== UBE2K, E2 ubiquitin-conjugating enzyme in Macaca fascicularis ==

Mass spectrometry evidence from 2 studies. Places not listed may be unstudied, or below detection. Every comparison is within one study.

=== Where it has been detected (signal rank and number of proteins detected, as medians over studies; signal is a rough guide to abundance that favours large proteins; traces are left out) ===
• spinal cord [rank 1200 of 5200 (1 study)]
• cerebral cortex [rank 2200 of 5300 (1 study)]

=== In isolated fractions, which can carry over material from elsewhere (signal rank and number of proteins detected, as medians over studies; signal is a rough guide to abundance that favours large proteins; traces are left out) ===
• cerebral cortex, synaptosomes [rank 980 of 7900 (1 study)]